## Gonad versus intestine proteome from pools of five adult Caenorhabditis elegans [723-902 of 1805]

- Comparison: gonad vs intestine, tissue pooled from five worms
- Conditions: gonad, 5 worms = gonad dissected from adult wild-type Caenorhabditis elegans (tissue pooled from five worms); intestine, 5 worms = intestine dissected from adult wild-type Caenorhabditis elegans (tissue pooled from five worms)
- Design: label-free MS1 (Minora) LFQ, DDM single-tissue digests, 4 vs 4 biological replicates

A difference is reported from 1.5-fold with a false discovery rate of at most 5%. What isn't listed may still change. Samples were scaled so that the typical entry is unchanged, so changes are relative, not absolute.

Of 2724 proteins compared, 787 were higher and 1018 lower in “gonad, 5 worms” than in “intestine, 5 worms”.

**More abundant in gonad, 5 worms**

| gene | protein id | protein | fold | replicates agreeing |
| --- | --- | --- | --- | --- |
| xrn-1 | Q9BHK7 | 5'-3' exoribonuclease 1 | 6.1-fold | 4/4 |
| erh-2 | Q20057 | Enhancer of rudimentary homolog 2 | 6.1-fold | 4/4 |
| lsm-4 | Q19952 | Probable U6 snRNA-associated Sm-like protein LSm4 | 6-fold | 4/4 |
| miga-1 | Q21096 | MItoGuArdin homolog | 6-fold | 4/4 |
| ife-3 | O61955 | Eukaryotic translation initiation factor 4E-3 | 6-fold | 4/4 |
| spr-2 | Q18240 | Suppressor of presenilin-2 | 6-fold | 4/4 |
| CELE_F35G12.12 | Q20058 | 26S proteasome non-ATPase regulatory subunit 5 | 5.9-fold | 4/4 |
| aatf-1 | Q9GUM5 | AATF homolog | 5.9-fold | 4/4 |
| top-2 | Q23670 | DNA topoisomerase 2 top-2 | 5.8-fold | 4/4 |
| hmg-12 | G5EDQ2 | High mobility group protein hmg-12 | 5.8-fold | 4/4 |
| rrp-1 | Q18674 | Ribosomal RNA processing protein 1 homolog | 5.8-fold | 4/4 |
| ZK1127.5 | Q23400 | Probable RNA 3'-terminal phosphate cyclase-like protein | 5.8-fold | 4/4 |
| gld-1 | Q17339 | Female germline-specific tumor suppressor gld-1 | 5.8-fold | 4/4 |
| pro-1 | Q22006 | Pre-rRNA-processing protein pro-1 | 5.8-fold | 4/4 |
| dpf-4 | Q19086 | Peptidase_S9 domain-containing protein | 5.8-fold | 4/4 |
| CELE_M57.2 | Q9TYY0 | Geranylgeranyl transferase type-2 subunit alpha | 5.7-fold | 4/4 |
| spt-16 | Q9N5R9 | FACT complex subunit spt-16 | 5.7-fold | 4/4 |
| rnr-1 | Q03604 | Ribonucleoside-diphosphate reductase large subunit | 5.7-fold | 4/4 |
| ddb-1 | Q21554 | DNA damage-binding protein 1 | 5.7-fold | 4/4 |
| sao-1 | C6KRN1 | Suppressor of aph-1 | 5.7-fold | 4/4 |
| csn-6 | Q95PZ0 | COP9 signalosome complex subunit 6 | 5.7-fold | 4/4 |
| F23B12.7 | Q19753 | Uncharacterized protein F23B12.7 | 5.6-fold | 4/4 |
| vps-26 | O01258 | Vacuolar protein sorting-associated protein 26 | 5.6-fold | 4/4 |
| gfat-1 | Q19130 | glutamine--fructose-6-phosphate transaminase (isomerizing) | 5.6-fold | 4/4 |
| rpb-4 | O02092 | RPOL4c domain-containing protein | 5.6-fold | 4/4 |
| prp-9 | Q22469 | Matrin-type domain-containing protein | 5.6-fold | 4/4 |
| CELE_F49D11.10 | A7DT40 | WD_REPEATS_REGION domain-containing protein | 5.5-fold | 4/4 |
| CELE_ZK430.7 | Q23494 | DDB1- and CUL4-associated factor 13 | 5.5-fold | 4/4 |
| act-2 | P10984 | Actin-2 | 5.5-fold | 4/4 |
| ccar-1 | A0A0S4XR43 | SAP domain-containing protein | 5.5-fold | 4/4 |
| B0024.11 | Q17426 | Putative pseudouridine synthase B0024.11 | 5.4-fold | 4/4 |
| npp-7 | P91457 | Nuclear Pore complex Protein | 5.3-fold | 4/4 |
| gop-2 | P46577 | GPN-loop GTPase 1 | 5.3-fold | 4/4 |
| xrn-2 | Q9U299 | 5'-3' exoribonuclease 2 homolog | 5.3-fold | 4/4 |
| sbds-1 | Q23202 | Ribosome maturation protein SBDS | 5.3-fold | 4/4 |
| CELE_F07E5.5 | P91223 | CCHC-type domain-containing protein | 5.3-fold | 4/4 |
| csn-5 | P91001 | COP9 signalosome complex subunit 5 | 5.3-fold | 4/4 |
| swsn-6 | Q9N4N4 | SWI/SNF nucleosome remodeling complex component | 5.3-fold | 4/4 |
| cyn-10 | P52017 | Peptidyl-prolyl cis-trans isomerase 10 | 5.2-fold | 4/4 |
| spt-5 | Q21338 | Transcription elongation factor SPT5 | 5.2-fold | 4/4 |
| tcer-1 | Q95PX7 | WW domain-containing protein | 5.2-fold | 4/4 |
| sluh-7 | Q21278 | Pre-mRNA-splicing factor SLU7 | 5.2-fold | 4/4 |
| C48B6.2 | O01513 | U3 small nucleolar ribonucleoprotein protein imp3 | 5.2-fold | 4/4 |
| adr-1 | Q9U3D6 | A-to-I RNA editing regulator adr-1 | 5.2-fold | 4/4 |
| T27F2.1 | Q22836 | Uncharacterized protein T27F2.1 | 5.2-fold | 4/4 |
| CELE_T24G10.2 | Q22749 | SWIB/MDM2 domain-containing protein | 5.2-fold | 4/4 |
| CELE_F13H8.2 | Q19433 | Utp12 domain-containing protein | 5.2-fold | 4/4 |
| CELE_Y82E9BR.18 | Q9BKR5 | Nuclear export mediator factor NEMF | 5.1-fold | 4/4 |
| CELE_T19B4.5 | P91453 | Uncharacterized protein | 5.1-fold | 4/4 |
| cyn-13 | Q9U2S6 | Peptidyl-prolyl cis-trans isomerase E | 5.1-fold | 4/4 |
| isy-1 | Q20716 | Protein isy-1 | 5-fold | 4/4 |
| toe-1 | Q23495 | HEAT repeat-containing protein 1 homolog | 5-fold | 4/4 |
| gck-1 | H2L099 | Germinal center kinase 1 | 5-fold | 4/4 |
| sftb-2 | O16997 | PSP domain-containing protein | 5-fold | 4/4 |
| vps-35 | Q21053 | Vacuolar protein sorting-associated protein 35 | 4.9-fold | 4/4 |
| plrg-1 | G5EEL2 | WD_REPEATS_REGION domain-containing protein | 4.9-fold | 4/4 |
| C47B2.2 | Q9U3L5 | Uracil phosphoribosyltransferase homolog | 4.9-fold | 4/4 |
| CELE_Y71H2AM.1 | Q9BL28 | Probable tRNA N6-adenosine threonylcarbamoyltransferase | 4.8-fold | 4/4 |
| trm-1 | Q23270 | tRNA (guanine(26)-N(2))-dimethyltransferase | 4.8-fold | 4/4 |
| CELE_Y23H5B.5 | Q9N477 | U3 small nucleolar RNA-associated protein 15 homolog | 4.8-fold | 4/4 |

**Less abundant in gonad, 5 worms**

| gene name | accession | protein name | fold | replicates agreeing |
| --- | --- | --- | --- | --- |
| CELE_T14G8.3 | Q22515 | Hypoxia up-regulated protein 1 | 11-fold | 4/4 |
| calu-1 | G5EBH7 | CALUmenin (Calcium-binding protein) homolog | 11-fold | 4/4 |
| sel-1 | G5EFG0 | S5 DRBM domain-containing protein | 11-fold | 3/3 |
| acdh-10 | Q22347 | Probable medium-chain specific acyl-CoA dehydrogenase 10, mitochondrial | 11-fold | 4/4 |
| CELE_R12E2.13 | O61793 | MIR domain-containing protein | 11-fold | 4/4 |
| abhd-3.1 | Q9U1Z6 | Hydrolase_4 domain-containing protein | 11-fold | 2/2 |
| pud-4 | M1ZJ62 | PUD1_2 domain-containing protein | 11-fold | 4/4 |
| CELE_Y82E9BR.16 | Q9BKR9 | MFS domain-containing protein | 11-fold | 4/4 |
| rab-7 | Q23146 | RAB family | 11-fold | 4/4 |
| paqr-1 | Q94177 | Progestin and adipoQ receptor-like protein 1 | 11-fold | 4/4 |
| vab-10 | A0A1N7SYP3 | GAR domain-containing protein | 11-fold | 3/3 |
| maph-1.1 | P91859 | Microtubule-associated protein homolog maph-1.1 | 10-fold | 4/4 |
| rcs-1 | A8WFJ8 | RING-type domain-containing protein | 10-fold | 3/3 |
| icl-1 | Q10663 | Bifunctional glyoxylate cycle protein | 10-fold | 3/3 |
| fce-1 | Q9XVE5 | CAAX prenyl protease 1 homolog | 10-fold | 4/4 |
| asb-2 | Q19126 | ATP synthase F(0) complex subunit B2, mitochondrial | 10-fold | 4/4 |
| asp-1 | G5EEI4 | Aspartic protease 1 | 10-fold | 4/4 |
| paic-1 | Q10457 | Probable multifunctional protein ADE2 | 9.9-fold | 4/4 |
| CELE_ZK858.6 | B3WFW5 | Transmembrane 9 superfamily member | 9.8-fold | 4/4 |
| F37A4.1 | P41879 | Uncharacterized protein F37A4.1 | 9.7-fold | 3/3 |
| asp-5 | O01532 | Peptidase A1 domain-containing protein | 9.7-fold | 4/4 |
| skat-1 | P34479 | Probable amino acid transporter skat-1 | 9.7-fold | 3/3 |
| twf-2 | Q20173 | TWinFilin actin binding protein homolog | 9.7-fold | 2/2 |
| sdha-1 | Q09508 | Succinate dehydrogenase [ubiquinone] flavoprotein subunit, mitochondrial | 9.6-fold | 4/4 |
| sec-61.a | O18239 | Plug_translocon domain-containing protein | 9.5-fold | 4/4 |
| acs-11 | Q20264 | Fatty Acid CoA Synthetase family | 9.5-fold | 4/4 |
| selt-1.1 | Q9U3N5 | Thioredoxin reductase-like selenoprotein T homolog selt-1.1 | 9.4-fold | 4/4 |
| alh-7 | O02266 | Aldedh domain-containing protein | 9.4-fold | 4/4 |
| clec-50 | Q9XUL7 | C-type LECtin | 9.4-fold | 4/4 |
| ogt-1 | O18158 | UDP-N-acetylglucosamine--peptide N-acetylglucosaminyltransferase | 9.3-fold | 2/2 |
| yif-1 | Q2PJ77 | Protein YIF1 | 9.3-fold | 2/2 |
| elo-1 | G5EEE5 | Long chain fatty acid elongase 1 | 9.3-fold | 4/4 |
| mrp-4 | G5EFP3 | Multidrug resistance-associated protein 1 | 9.3-fold | 4/4 |
| ZK1320.2 | Q09364 | Uncharacterized protein ZK1320.2 | 9.2-fold | 3/3 |
| CELE_R10H10.3 | Q21916 | CUB domain-containing protein | 9-fold | 3/3 |
| pdi-6 | Q11067 | Protein disulfide-isomerase A6 homolog | 8.9-fold | 4/4 |
| CELE_R148.3 | Q8ITY8 | DUF4476 domain-containing protein | 8.9-fold | 4/4 |
| acs-14 | Q19339 | Fatty Acid CoA Synthetase family | 8.9-fold | 4/4 |
| clec-209 | G5EBG4 | C-type lectin domain-containing protein | 8.7-fold | 3/3 |
| hxk-2 | Q9XU15 | Phosphotransferase | 8.6-fold | 3/3 |
| daf-22 | G5EDP2 | Non-specific lipid-transfer protein-like 2 | 8.6-fold | 4/4 |
| uggt-1 | Q9GPA0 | UDP-Glucose Glycoprotein glucosylTransferase | 8.6-fold | 4/4 |
| nkat-3 | Q8MP09 | Aminotran_1_2 domain-containing protein | 8.6-fold | 4/4 |
| ubxn-4 | P34631 | UBX domain-containing protein 4 | 8.5-fold | 4/4 |
| acdh-7 | Q22781 | Acyl CoA DeHydrogenase | 8.4-fold | 4/4 |
| lipl-5 | O61866 | Lipase lipl-5 | 8.4-fold | 2/2 |
| cpt-2 | G5ECS9 | Calponin-homology (CH) domain-containing protein | 8.4-fold | 4/4 |
| CELE_R06C1.4 | O62337 | RRM domain-containing protein | 8.4-fold | 4/4 |
| praf-3 | H2KZJ7 | PRA1 family protein | 8.2-fold | 3/3 |
| trap-3 | Q95XS1 | Translocon-associated protein subunit gamma | 8.1-fold | 4/4 |
| CELE_Y32F6A.5 | G5EDP0 | Retinoid-inducible serine carboxypeptidase | 7.9-fold | 4/4 |
| Y37D8A.2 | Q9XWV2 | Putative phospholipase B-like 1 | 7.9-fold | 4/4 |
| thn-2 | Q19876 | THaumatiN family | 7.9-fold | 3/3 |
| mboa-6 | O01925 | Lysophospholipid acyltransferase 5 | 7.8-fold | 4/4 |
| nex-2 | Q27512 | Annexin | 7.8-fold | 4/4 |
| erm-1 | G5EBK3 | Moesin/ezrin/radixin homolog 1 | 7.8-fold | 4/4 |
| abhd-11.2 | O45707 | AB hydrolase-1 domain-containing protein | 7.7-fold | 2/2 |
| tmem-120 | O76687 | TMEM (Human TransMEMbrane protein) homolog | 7.7-fold | 4/4 |
| stim-1 | G5EF60 | Stromal interaction molecule 1 | 7.6-fold | 3/3 |
| pqn-52 | G4SL51 | Prion-like-(Q/N-rich)-domain-bearing protein | 7.5-fold | 4/4 |

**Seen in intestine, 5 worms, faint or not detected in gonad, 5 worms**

| gene | accession | protein name | replicates detected |
| --- | --- | --- | --- |
| C26C6.9 | Q7YX71 | GOLD domain-containing protein | 4/4 |
| fmo-5 | G5ED43 | Flavin-containing monooxygenase | 4/4 |
| CELE_T06A1.5 | O61929 | Glycosyltransferase family 92 protein | 4/4 |
| R07B1.3 | Q09606 | Uncharacterized protein R07B1.3 | 4/4 |
| pssy-1 | Q09643 | Phosphatidylserine synthase | 4/4 |
| ctsa-4.1 | Q09991 | Serine carboxypeptidase ctsa-4.1 | 4/4 |
| dnj-1 | Q17438 | DnaJ homolog subfamily B member 1 | 4/4 |
| cgt-3 | Q21054 | Ceramide glucosyltransferase 3 | 4/4 |
| mtp-18 | Q8T3C8 | Mitochondrial fission process protein 1 | 4/4 |
| scav-6 | Q19140 | SCAVenger receptor (CD36 family) related | 4/4 |
| bca-1 | Q22460 | Beta carbonic anhydrase 1 | 4/4 |
| F13H10.3 | Q19425 | Sodium-coupled neutral amino acid transporter 9 homolog | 4/4 |
| CELE_T15B7.1 | Q5ZR75 | Fibrinogen C-terminal domain-containing protein | 4/4 |
| drr-1 | O02268 | MARVEL domain-containing protein | 4/4 |
| lys-2 | O62416 | Lysozyme-like protein 2 | 4/4 |
| lnp-1 | Q17667 | Endoplasmic reticulum junction formation protein lunapark-1 | 4/4 |
| catp-5 | Q21286 | Cation-transporting ATPase catp-5 | 4/4 |
| jmjc-1 | O01658 | Bifunctional lysine-specific demethylase and histidyl-hydroxylase NO66 | 4/4 |
| CELE_T03F7.7 | Q8I4G3 | CRAL-TRIO domain-containing protein | 4/4 |
| CELE_R07B7.10 | Q21800 | SLC (SoLute Carrier) homolog | 4/4 |
| cyp-29a2 | G5EC97 | CYtochrome P450 family | 4/4 |
| atgp-1 | Q9XVU3 | alpha-glucosidase | 4/4 |
| clec-265 | Q21471 | C-type LECtin | 4/4 |
| cest-2.2 | H9G2Y9 | COesterase domain-containing protein | 4/4 |
| dhs-20 | Q20012 | DeHydrogenases, Short chain | 4/4 |
| ver-3 | Q21038 | Tyrosine-protein kinase receptor ver-3 | 4/4 |
| clec-84 | Q8WTL2 | C-type lectin domain-containing protein | 4/4 |
| C50D2.7 | Q86S40 | Probable ADP-dependent glucokinase | 4/4 |
| CELE_K04A8.1 | Q94259 | Methyltransf_11 domain-containing protein | 4/4 |
| CELE_F13G3.7 | Q19422 | SLC (SoLute Carrier) homolog | 4/4 |
| CELE_F22B8.7 | O45394 | MOSC domain-containing protein | 4/4 |
| cyp-33e2 | Q27499 | CYtochrome P450 family | 4/4 |
| CELE_F40G9.5 | C0Z1Y6 | Uncharacterized protein | 4/4 |
| CELE_ZC328.3 | H2L0J6 | VASt domain-containing protein | 4/4 |
| C49C3.9 | Q9XUF6 | CUB_2 domain-containing protein | 4/4 |
| CELE_ZK896.5 | Q9XUA8 | CUB_2 domain-containing protein | 4/4 |
| CELE_K12H6.6 | Q9N5G9 | TLC domain-containing protein | 4/4 |
| cyp-25a1 | Q27477 | CYtochrome P450 family | 4/4 |
| CELE_W10G11.19 | O44923 | DUF4105 domain-containing protein | 4/4 |
| CELE_R08B4.3 | Q9XVW5 | Protein yippee-like | 4/4 |
| acl-6 | Q22949 | Probable glycerol-3-phosphate acyltransferase, mitochondrial | 4/4 |
| lact-9 | O62481 | Beta-lactamase domain-containing protein | 4/4 |
| cdf-1 | Q95QW4 | Cation diffusion facilitator family protein 1 | 4/4 |
| pgp-3 | P34713 | Multidrug resistance protein pgp-3 | 4/4 |
| lmp-2 | Q9GYK0 | LAMP (Lysosome-associated membrane protein) homolog | 4/4 |
| clec-57 | Q19229 | C-type LECtin | 4/4 |
| dlg-1 | G5ECY0 | Disks large homolog 1 | 4/4 |
| PRL-1 | G5EG43 | Putative prenylated protein tyrosine phosphatase | 4/4 |
| hyl-2 | Q7Z139 | Ceramide synthase hyl-2 | 4/4 |
| asah-1 | O45686 | Acid ceramidase | 4/4 |
| CELE_ZK185.5 | Q3V5H6 | ZT_dimer domain-containing protein | 4/4 |
| ttm-1 | O45923 | Zinc transporter ttm-1 | 4/4 |
| sac-1 | Q93641 | SAC domain-containing protein | 4/4 |
| kcc-2 | H2KZC3 | K+/Cl- Cotransporter | 4/4 |
| tmem-208 | Q21737 | Transmembrane protein 208 | 4/4 |
| algn-11 | P53993 | GDP-Man:Man(3)GlcNAc(2)-PP-Dol alpha-1,2-mannosyltransferase | 4/4 |
| lact-2 | Q09621 | Beta-lactamase domain-containing protein 2 | 4/4 |
| C36B7.6 | Q966P8 | Cleft lip and palate transmembrane protein 1 homolog | 4/4 |
| C40H1.7 | A0A1I6CM73 | Lipase_3 domain-containing protein | 4/4 |
| C34H4.1 | O45144 | Amine oxidase | 4/4 |